Linoleate 9S-lipoxygenase 2 (LOX1.1), Oryza sativa

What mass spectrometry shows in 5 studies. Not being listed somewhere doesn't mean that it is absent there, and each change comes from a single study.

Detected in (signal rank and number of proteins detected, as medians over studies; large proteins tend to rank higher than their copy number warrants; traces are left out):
- leaf — rank 1300 of 7500 (3 studies, 1100 to 4200)
- seed — rank 1400 of 6000 (1 study)
- seedling — rank 2500 of 4200 (1 study)

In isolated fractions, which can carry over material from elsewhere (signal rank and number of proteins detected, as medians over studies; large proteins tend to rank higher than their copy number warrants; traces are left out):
- etiolated seedling, plasma membrane — rank 34 of 1500 (1 study)